Pseudomonas putida Biopolymer transport protein ExbB (exbB) [Q88C77]

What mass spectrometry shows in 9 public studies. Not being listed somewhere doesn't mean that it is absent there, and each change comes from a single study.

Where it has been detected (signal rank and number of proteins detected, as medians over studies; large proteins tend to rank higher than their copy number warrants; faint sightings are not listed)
cultured cells [no. 1200 of 2300 (6 studies, 740 to 2400)]

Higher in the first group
p-coumarate added to D-alanine and L-malate vs D-alanine and L-malate alone, in engineered Pseudomonas putida KT2440 strain grown in M9 minimal medium: 44x (n=3)
CRISPRi of PP_0812, PP_4189 vs control strain, in Pseudomonas putida KT2440 isoprenol-producing CRISPRi strains: 3.5x (n=3)
CRISPRi of PP_0813, PP_0814, PP_1769 vs control strain, in Pseudomonas putida KT2440 isoprenol-producing CRISPRi strains: 3.2x (n=3)
CRISPRi of PP_0813, PP_0814 vs control strain, in Pseudomonas putida KT2440 isoprenol-producing CRISPRi strains: 4x (n=3)
CRISPRi PP_0368+PP_0751+PP_0812+PP_0815 vs control strain, in Pseudomonas putida KT2440 CRISPRi strains engineered for isoprenol production: 2.6x (n=3)
CRISPRi PP_0368+PP_0751+PP_0812 vs control strain, in Pseudomonas putida KT2440 CRISPRi strains engineered for isoprenol production: 3.4x (n=3)
CRISPRi PP_0368+PP_0751+PP_0813 vs control strain, in Pseudomonas putida KT2440 CRISPRi strains engineered for isoprenol production: 3.8x (n=3)
CRISPRi PP_0368+PP_0751+PP_4189 vs control strain, in Pseudomonas putida KT2440 CRISPRi strains engineered for isoprenol production: 4.5x (n=3); this study has 7 more such comparisons
acetate vs glucose as sole carbon source, in rhamnolipid-producing Pseudomonas putida JAG1 (KT2440 derivative) cells grown in M9 mineral medium: 2.4x (n=5)
acetate-evolved clone vs parental strain, both grown in 100 mM acetate, in genome-reduced Pseudomonas putida KT2440 SEM1.4 cells grown on acetate minimal medium: 2.3x (n=4)
gacA E197K and fabB L77P double mutant vs parental strain, both grown in 100 mM acetate, in genome-reduced Pseudomonas putida KT2440 SEM1.4 cells grown on acetate minimal medium: 2.9x (n=4)

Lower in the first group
isoprenol vs no isoprenol, in Pseudomonas putida KT2440 strain HGL0640 cultured in M9 glucose medium: 4.7x (n=3)
48 h vs 8 h in deepwell plates, in Pseudomonas putida KT2440 engineered strain 2595: 3x (n=3)